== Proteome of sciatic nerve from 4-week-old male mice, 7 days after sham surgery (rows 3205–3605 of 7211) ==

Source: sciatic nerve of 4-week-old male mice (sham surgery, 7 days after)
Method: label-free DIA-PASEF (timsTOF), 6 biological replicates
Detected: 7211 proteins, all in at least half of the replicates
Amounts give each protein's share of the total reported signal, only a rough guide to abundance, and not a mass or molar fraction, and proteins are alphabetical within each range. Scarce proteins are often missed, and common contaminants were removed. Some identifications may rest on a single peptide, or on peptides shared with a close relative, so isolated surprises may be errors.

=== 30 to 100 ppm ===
Gene name	Protein name
Acot2	Acyl-coenzyme A thioesterase 2, mitochondrial
Acox3	Peroxisomal acyl-coenzyme A oxidase 3
Afap1l2	Actin filament-associated protein 1-like 2
Agap3	Arf-GAP with GTPase, ANK repeat and PH domain-containing protein 3
Aifm2	Ferroptosis suppressor protein 1
Akt2	RAC-beta serine/threonine-protein kinase
Amacr	Alpha-methylacyl-CoA racemase
Arhgap19	Rho GTPase-activating protein 19
Atp9a	Probable phospholipid-transporting ATPase IIA
B3glct	Beta-1,3-glucosyltransferase
Ca1	Carbonic anhydrase 1
Card19	Caspase recruitment domain-containing protein 19
Casq2	Calsequestrin-2
Ccdc9	Coiled-coil domain-containing protein 9
Cfap410	Cilia- and flagella-associated protein 410
Chid1	Chitinase domain-containing protein 1
Chmp5	Charged multivesicular body protein 5
Chst2	Carbohydrate sulfotransferase 2
Cog4	Conserved oligomeric Golgi complex subunit 4
Cul7	Cullin-7
Cybb	NADPH oxidase 2
Drg1	Developmentally-regulated GTP-binding protein 1
Enpp4	Bis(5'-adenosyl)-triphosphatase enpp4
Ero1a	ERO1-like protein alpha
Exoc6b	Exocyst complex component 6B
Fads2	Acyl-CoA 6-desaturase
Fbxo6	F-box only protein 6
Glt8d1	Glycosyltransferase 8 domain-containing protein 1
Gnaz	Guanine nucleotide-binding protein G(z) subunit alpha
H2-DMa	Class II histocompatibility antigen, M alpha chain
Hip1	Huntingtin-interacting protein 1
Hsd11b1	11-beta-hydroxysteroid dehydrogenase 1
Igfbp6	Insulin-like growth factor-binding protein 6
Kcnab1	Voltage-gated potassium channel subunit beta-1
Kif3b/Kif3c	Kinesin-like protein KIF3B
Kifbp	KIF-binding protein
Maged1	Melanoma-associated antigen D1
Mbd2	Methyl-CpG-binding domain protein 2
Mtnd5	NADH-ubiquinone oxidoreductase chain 5
Myoz1	Myozenin-1
Nfs1	Cysteine desulfurase
Nmi	N-myc-interactor
Nup107	Nuclear pore complex protein Nup107
Padi2	Protein-arginine deiminase type-2
Pbdc1	Protein PBDC1
Pex5l	PEX5-related protein
Plbd1	Phospholipase B-like 1
Polr2a	DNA-directed RNA polymerase II subunit RPB1
Ptges	Prostaglandin E synthase
Pym1	Partner of Y14 and mago
Rab11fip5	Rab11 family-interacting protein 5
Rasa3	Ras GTPase-activating protein 3
Rufy2/Rufy3	RUN and FYVE domain-containing protein 2
Scamp5	Secretory carrier-associated membrane protein 5
Scrib	Protein scribble homolog
Shc4	SHC-transforming protein 4
Shtn1	Shootin-1
Sirt5	NAD-dependent protein deacylase sirtuin-5, mitochondrial
Slc12a4	Solute carrier family 12 member 4
Slc9a1	Sodium/hydrogen exchanger 1
Syngr3	Synaptogyrin-3
Tmem115	Transmembrane protein 115
Tprg1l	Tumor protein p63-regulated gene 1-like protein
Ttc1	Tetratricopeptide repeat protein 1
Ttc9	Tetratricopeptide repeat protein 9A
Utp11	Probable U3 small nucleolar RNA-associated protein 11
Vps11	Vacuolar protein sorting-associated protein 11 homolog
Vps33b	Vacuolar protein sorting-associated protein 33B
Wdr26	WD repeat-containing protein 26
Wfs1	Wolframin
Zbtb8os	Protein archease

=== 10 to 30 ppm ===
Gene name	Protein name
Aatk	Serine/threonine-protein kinase LMTK1
Abcb7	Iron-sulfur clusters transporter ABCB7, mitochondrial
Abhd10	Palmitoyl-protein thioesterase ABHD10, mitochondrial
Acot11	Acyl-coenzyme A thioesterase 11
Acsl6	Long-chain-fatty-acid--CoA ligase 6
Agpat2	1-acyl-sn-glycerol-3-phosphate acyltransferase beta
Ak5	Adenylate kinase isoenzyme 5
Alcam	CD166 antigen
Aldh16a1	Aldehyde dehydrogenase family 16 member A1
Angptl2	Angiopoietin-related protein 2
Ap3m1	AP-3 complex subunit mu-1
Apip	Methylthioribulose-1-phosphate dehydratase
Arfgef1/Arfgef2	Brefeldin A-inhibited guanine nucleotide-exchange protein 1
Arhgef12	Rho guanine nucleotide exchange factor 12
Arhgef2	Rho guanine nucleotide exchange factor 2
Armcx1	Armadillo repeat-containing X-linked protein 1
As3mt	Arsenite methyltransferase
Ascc1	Activating signal cointegrator 1 complex subunit 1
Ascc3	Activating signal cointegrator 1 complex subunit 3
Asns	Asparagine synthetase [glutamine-hydrolyzing]
Aspscr1	Tether containing UBX domain for GLUT4
Atp5mk	ATP synthase F(0) complex subunit k, mitochondrial
Atxn2	Ataxin-2
Atxn7l3b	Ataxin-7-like protein 3B
Aup1	Lipid droplet-regulating VLDL assembly factor AUP1
Bet1	BET1 homolog
Borcs5	BLOC-1-related complex subunit 5
Bud31	Protein BUD31 homolog
Calhm5	Calcium homeostasis modulator protein 5
Camkk1	Calcium/calmodulin-dependent protein kinase kinase 1
Cand2	Cullin-associated NEDD8-dissociated protein 2
Capn6	Calpain-6
Caskin2	Caskin-2
Cbl	E3 ubiquitin-protein ligase CBL
Cbr4	3-oxoacyl-[acyl-carrier-protein] reductase
Ccar1	Cell division cycle and apoptosis regulator protein 1
Ccdc124	Coiled-coil domain-containing protein 124
Ccdc92	Coiled-coil domain-containing protein 92
Cdc16	Cell division cycle protein 16 homolog
Cdc42bpa	Serine/threonine-protein kinase MRCK alpha
Cdh5	Cadherin-5
Celf1	CUGBP Elav-like family member 1
Ces2c/Ces2e	Acylcarnitine hydrolase
Cfp	Properdin
Cgnl1	Cingulin-like protein 1
Cilp	Cartilage intermediate layer protein 1
Clip1	CAP-Gly domain-containing linker protein 1
Clstn1	Calsyntenin-1
Cmas	N-acylneuraminate cytidylyltransferase
Cmtm6	CKLF-like MARVEL transmembrane domain-containing protein 6
Cntnap2	Contactin-associated protein-like 2
Cog7	Conserved oligomeric Golgi complex subunit 7
Commd2	COMM domain-containing protein 2
Cpox	Oxygen-dependent coproporphyrinogen-III oxidase, mitochondrial
Ctsl	Procathepsin L
Cul4a/Cul4b	Cullin-4A
Cyfip2	Cytoplasmic FMR1-interacting protein 2
Cyp39a1	24-hydroxycholesterol 7-alpha-hydroxylase
Cytip/Snx27	Cytohesin-interacting protein
Dab2ip	Disabled homolog 2-interacting protein
Dcaf8	DDB1- and CUL4-associated factor 8
Dennd10	DENN domain-containing protein 10
Deptor	DEP domain-containing mTOR-interacting protein
Derl1	Derlin-1
Dhh	Desert hedgehog protein
Diablo	Diablo IAP-binding mitochondrial protein
Dkc1	H/ACA ribonucleoprotein complex subunit DKC1
Dnaja4	DnaJ homolog subfamily A member 4
Dnajc10	DnaJ homolog subfamily C member 10
Dnajc7	DnaJ homolog subfamily C member 7
Dpp8	Dipeptidyl peptidase 8
Drgx/Prrx1/Prrx2/…	Dorsal root ganglia homeobox protein
Dtx3l	E3 ubiquitin-protein ligase DTX3L
Dut	Deoxyuridine 5'-triphosphate nucleotidohydrolase
Dynlt3	Dynein light chain Tctex-type 3
Ear1	Eosinophil cationic protein 1
Ece1	Endothelin-converting enzyme 1
Echdc2	Enoyl-CoA hydratase domain-containing protein 2, mitochondrial
Eefsec	Selenocysteine-specific elongation factor
Eif2b4	Translation initiation factor eIF2B subunit delta
Eif2b5	Translation initiation factor eIF2B subunit epsilon
Eif2s3y	Eukaryotic translation initiation factor 2 subunit 3, Y-linked
Eml4	Echinoderm microtubule-associated protein-like 4
Enah	Protein enabled homolog
Engase	Cytosolic endo-beta-N-acetylglucosaminidase
Esam	Endothelial cell-selective adhesion molecule
Evl	Ena/VASP-like protein
Exoc8	Exocyst complex component 8
Faf1	FAS-associated factor 1
Fahd2	
Fam3c	Protein FAM3C
Fcgr1	High affinity immunoglobulin gamma Fc receptor I
Fcgr2	Low affinity immunoglobulin gamma Fc region receptor II
Fer	Tyrosine-protein kinase Fer
Fgr/Fyn	Tyrosine-protein kinase Fgr
Fmr1	Fragile X messenger ribonucleoprotein 1
Fxyd2	Sodium/potassium-transporting ATPase subunit gamma
Gale	UDP-glucose 4-epimerase
Galnt1	Polypeptide N-acetylgalactosaminyltransferase 1
Gan	Gigaxonin
Gcsh	Glycine cleavage system H protein, mitochondrial
Gga1	ADP-ribosylation factor-binding protein GGA1
Ggcx	Vitamin K-dependent gamma-carboxylase
Ggt5	Glutathione hydrolase 5 proenzyme
Gk	Glycerol kinase
Gmpr/Gmpr2	GMP reductase 1
Gnpda1/Gnpda2	Glucosamine-6-phosphate deaminase 1
Golga5	Golgin subfamily A member 5
Gripap1	GRIP1-associated protein 1
Grk2	Beta-adrenergic receptor kinase 1
Gstt3	Glutathione S-transferase theta-3
Gtpbp1	GTP-binding protein 1
Gvin1	Interferon-induced very large GTPase 1
Hbs1l	HBS1-like protein
Herc4	Probable E3 ubiquitin-protein ligase HERC4
Hk2	Hexokinase-2
Hmgcl	Hydroxymethylglutaryl-CoA lyase, mitochondrial
Hook2	Protein Hook homolog 2
Hpcal4/Vsnl1	Hippocalcin-like protein 4
Hspb6	Heat shock protein beta-6
Htatsf1	17S U2 SnRNP complex component HTATSF1
Icam2	Intercellular adhesion molecule 2
Ift22	Intraflagellar transport protein 22 homolog
Ikbkg	NF-kappa-B essential modulator
Iqsec1	IQ motif and SEC7 domain-containing protein 1
Isca2	Iron-sulfur cluster assembly 2 homolog, mitochondrial
Itgb5	Integrin beta-5
Jak1	Tyrosine-protein kinase JAK1
Josd2	Josephin-2
Katnal1	Katanin p60 ATPase-containing subunit A-like 1
Kdm1a	Lysine-specific histone demethylase 1A
Kif3a	Kinesin-like protein KIF3A
Kpna6	Importin subunit alpha-7
Ktn1	Kinectin
L3hypdh	Trans-L-3-hydroxyproline dehydratase
Lactb	Serine beta-lactamase-like protein LACTB, mitochondrial
Llgl1	Lethal(2) giant larvae protein homolog 1
Lmcd1	LIM and cysteine-rich domains protein 1
Loxl1	Lysyl oxidase homolog 1
Lpcat1	Lysophosphatidylcholine acyltransferase 1
Lrrc17	Leucine-rich repeat-containing protein 17
Ltbp1	Latent-transforming growth factor beta-binding protein 1
Ly6c1	Lymphocyte antigen 6C1
Map2	Microtubule-associated protein 2
Mavs	Mitochondrial antiviral-signaling protein
Mblac2	Acyl-coenzyme A thioesterase MBLAC2
Mbnl1/Mbnl2	Muscleblind-like protein 1
Mcm3	DNA replication licensing factor MCM3
Mfge8	Lactadherin
Mfn2	Mitofusin-2
Micos10	MICOS complex subunit Mic10
Micu1	Calcium uptake protein 1, mitochondrial
Mindy1	Ubiquitin carboxyl-terminal hydrolase MINDY-1
Mms19	MMS19 nucleotide excision repair protein homolog
Mndal	Myeloid cell nuclear differentiation antigen-like protein
Mospd2	Motile sperm domain-containing protein 2
Mrpl40	Large ribosomal subunit protein mL40
Mrpl9	Large ribosomal subunit protein bL9m
Mrps30	Large ribosomal subunit protein mL65
Mrrf	Ribosome-recycling factor, mitochondrial
Msln	Mesothelin
Mtmr12	Myotubularin-related protein 12
Mtnd1	NADH-ubiquinone oxidoreductase chain 1
Mvb12b	Multivesicular body subunit 12B
Mxra8	Matrix remodeling-associated protein 8
Myo1g	Unconventional myosin-Ig
Nadk	NAD kinase
Ncbp1	Nuclear cap-binding protein subunit 1
Ncf1	Neutrophil cytosol factor 1
Ndufa1	NADH dehydrogenase [ubiquinone] 1 alpha subcomplex subunit 1
Nebl	
Nek1	Serine/threonine-protein kinase Nek1
Nexn	Nexilin
Nf1	Neurofibromin
Nfib	Nuclear factor 1 B-type
Nfic	Nuclear factor 1 C-type
Nfkb1	Nuclear factor NF-kappa-B p105 subunit
Nit1	Deaminated glutathione amidase
Nolc1	Nucleolar and coiled-body phosphoprotein 1
Nr2c2	Nuclear receptor subfamily 2 group C member 2
Nr3c1	Glucocorticoid receptor
Nras	GTPase NRas
Ntm	Neurotrimin
Nubp1	Cytosolic Fe-S cluster assembly factor NUBP1
Numb	Protein numb homolog
Numbl	Numb-like protein
Nup155	Nuclear pore complex protein Nup155
Nup160	Nuclear pore complex protein Nup160
Nxn	Nucleoredoxin
Oas1a	2'-5'-oligoadenylate synthase 1A
Olfml3	Olfactomedin-like protein 3
Osbpl2	Oxysterol-binding protein-related protein 2
Pals1	Protein PALS1
Pcbp4	Poly(rC)-binding protein 4
Pdcl3	Phosducin-like protein 3
Pde6d	Retinal rod rhodopsin-sensitive cGMP 3',5'-cyclic phosphodiesterase subunit delta
Pdk2	[Pyruvate dehydrogenase (acetyl-transferring)] kinase isozyme 2, mitochondrial
Pdlim3	PDZ and LIM domain protein 3
Pdp1	[Pyruvate dehydrogenase [acetyl-transferring]]-phosphatase 1, mitochondrial
Pds5b	Sister chromatid cohesion protein PDS5 homolog B
Peg3	Paternally-expressed gene 3 protein
Pex14	Peroxisomal membrane protein PEX14
Pex19	Peroxisomal biogenesis factor 19
Pgghg	Protein-glucosylgalactosylhydroxylysine glucosidase
Pip4p1	Type 1 phosphatidylinositol 4,5-bisphosphate 4-phosphatase
Pitpnm2	Membrane-associated phosphatidylinositol transfer protein 2
Plod2	Procollagen-lysine,2-oxoglutarate 5-dioxygenase 2
Plpp1	Phospholipid phosphatase 1
Pnn	Pinin
Pofut1	GDP-fucose protein O-fucosyltransferase 1
Ppip5k1/Ppip5k2	Inositol hexakisphosphate and diphosphoinositol-pentakisphosphate kinase 1
Ppip5k2	Inositol hexakisphosphate and diphosphoinositol-pentakisphosphate kinase 2
Ppm1e	Protein phosphatase 1E
Ppp1r9b	Neurabin-2
Ppp2cb	Serine/threonine-protein phosphatase 2A catalytic subunit beta isoform
Ppp2r2d	Serine/threonine-protein phosphatase 2A 55 kDa regulatory subunit B delta isoform
Ppp2r5c	Serine/threonine-protein phosphatase 2A 56 kDa regulatory subunit gamma isoform
Ppp6r3	Serine/threonine-protein phosphatase 6 regulatory subunit 3
Prcp	Lysosomal Pro-X carboxypeptidase
Prkcq	Protein kinase C theta type
Prpf38b	Pre-mRNA-splicing factor 38B
Prpf4	U4/U6 small nuclear ribonucleoprotein Prp4
Prrc2c	Protein PRRC2C
Prune2	Protein prune homolog 2
Ptprg	Receptor-type tyrosine-protein phosphatase gamma
Pyhin1	Pyrin and HIN domain-containing protein 1
Rab24	Ras-related protein Rab-24
Rab2b	Ras-related protein Rab-2B
Rab31	Ras-related protein Rab-31
Rab34	Ras-related protein Rab-34
Rab3b	Ras-related protein Rab-3B
Rab3gap1	Rab3 GTPase-activating protein catalytic subunit
Rabgap1	Rab GTPase-activating protein 1
Ranbp10	Ran-binding protein 10
Rassf2	Ras association domain-containing protein 2
Rbms1/Rbms3	RNA-binding motif, single-stranded-interacting protein 1
Rbp4	Retinol-binding protein 4
Rdh14	Retinol dehydrogenase 14
Reck	Reversion-inducing cysteine-rich protein with Kazal motifs
Rela	Transcription factor p65
Renbp	N-acylglucosamine 2-epimerase
Rhot1	Mitochondrial Rho GTPase 1
Rimkla	N-acetylaspartylglutamate synthase A
Rimoc1	RAB7A-interacting MON1-CCZ1 complex subunit 1
Ripk3	Receptor-interacting serine/threonine-protein kinase 3
Rnf14	E3 ubiquitin-protein ligase RNF14
Rrp1b	Ribosomal RNA processing protein 1 homolog B
S100a1	Protein S100-A1
Samd9l	Sterile alpha motif domain-containing protein 9-like
Sart3	Spliceosome associated factor 3, U4/U6 recycling protein
Scyl1	N-terminal kinase-like protein
Sel1l	Protein sel-1 homolog 1
Selenoo	Protein adenylyltransferase SelO, mitochondrial
Sephs1	Selenide, water dikinase 1
Serinc1	Serine incorporator 1
Serpina1c/Serpina1d/Serpina1e	Alpha-1-antitrypsin 1-3
Serpine2	Glia-derived nexin
Setd3	Actin-histidine N-methyltransferase
Sf3a2	Splicing factor 3A subunit 2
Sf3b4	Splicing factor 3B subunit 4
Sgtb	Small glutamine-rich tetratricopeptide repeat-containing protein beta
Shisa4	Protein shisa-4
Shroom2	Protein Shroom2
Slc25a46	Mitochondrial outer membrane protein SLC25A46
Slc25a51	Mitochondrial nicotinamide adenine dinucleotide transporter SLC25A51
Slc29a1	Equilibrative nucleoside transporter 1
Slc2a3	Solute carrier family 2, facilitated glucose transporter member 3
Slc6a2	Sodium-dependent noradrenaline transporter
Smap2	Stromal membrane-associated protein 2
Smarcb1	SWI/SNF-related matrix-associated actin-dependent regulator of chromatin subfamily B member 1
Smarcd2	SWI/SNF-related matrix-associated actin-dependent regulator of chromatin subfamily D member 2
Smdt1	Essential MCU regulator, mitochondrial
Snap29	Synaptosomal-associated protein 29
Snap47	Synaptosomal-associated protein 47
Snrnp40	U5 small nuclear ribonucleoprotein 40 kDa protein
Snx16	Sorting nexin-16
Soga3	
Sqstm1	Sequestosome-1
Srgap1/Srgap2	SLIT-ROBO Rho GTPase-activating protein 1
Srsf9	Serine/arginine-rich splicing factor 9
Ssc5d	Soluble scavenger receptor cysteine-rich domain-containing protein SSC5D
Stat2	Signal transducer and activator of transcription 2
Stk10	Serine/threonine-protein kinase 10
Ston2	Stonin-2
Stx16	Syntaxin-16
Stx6	Syntaxin-6
Syngr1	Synaptogyrin-1
Synj2bp	Synaptojanin-2-binding protein
Tbk1	Serine/threonine-protein kinase TBK1
Tcerg1	Transcription elongation regulator 1
Tfam	Transcription factor A, mitochondrial
Th	Tyrosine 3-monooxygenase
Tial1	Nucleolysin TIAR
Timm13	Mitochondrial import inner membrane translocase subunit Tim13
Timm29	Mitochondrial import inner membrane translocase subunit Tim29
Tle1/Tle3/Tle4	Transducin-like enhancer protein 1
Tm9sf1	Transmembrane 9 superfamily member 1
Tmbim1	Protein lifeguard 3
Tmem106b	Transmembrane protein 106B
Tmem11	Transmembrane protein 11, mitochondrial
Tmem160	Transmembrane protein 160
Tmem167a	Protein kish-A
Tmem263	Transmembrane protein 263
Tmem38a	Trimeric intracellular cation channel type A
Tnpo2	Transportin-2
Tnpo3	Transportin-3
Tppp	Tubulin polymerization-promoting protein
Tra2a	Transformer-2 protein homolog alpha
Tram1	Translocating chain-associated membrane protein 1
Trappc11	Trafficking protein particle complex subunit 11
Trappc2l	Trafficking protein particle complex subunit 2-like protein
Tspan6	Tetraspanin-6
Txndc9	Thioredoxin domain-containing protein 9
U2surp	U2 snRNP-associated SURP motif-containing protein
Ubash3b	Ubiquitin-associated and SH3 domain-containing protein B
Ube2q1/Ube2q2	Ubiquitin-conjugating enzyme E2 Q1
Ubxn4	UBX domain-containing protein 4
Usp39	Ubiquitin carboxyl-terminal hydrolase 39
Vps33a	Vacuolar protein sorting-associated protein 33A
Vps39	Vam6/Vps39-like protein
Washc2	WASH complex subunit 2
Washc5	WASH complex subunit 5
Wdfy2	WD repeat and FYVE domain-containing protein 2
Wdr37	WD repeat-containing protein 37
Xkr6	XK-related protein 6
Yipf4	Protein YIPF4
Yipf5	Protein YIPF5
Zc3h14	Zinc finger CCCH domain-containing protein 14
Zfr	Zinc finger RNA-binding protein
Zzef1	Zinc finger ZZ-type and EF-hand domain-containing protein 1